Title: etfdh, Electron transfer flavoprotein-ubiquinone oxidoreductase, Xenopus tropicalis

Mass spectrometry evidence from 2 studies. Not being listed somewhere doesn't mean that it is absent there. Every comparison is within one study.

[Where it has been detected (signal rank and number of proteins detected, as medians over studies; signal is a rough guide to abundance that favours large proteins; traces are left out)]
- toe tip with claw  rank 900 of 2100 (1 study)
- toe tip  rank 1300 of 2300 (1 study)
- embryo  rank 1300 of 1900 (1 study)

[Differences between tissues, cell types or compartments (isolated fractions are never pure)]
- clawed inner toe tips vs back skin, in Xenopus tropicalis: 7.2-fold higher (n=3)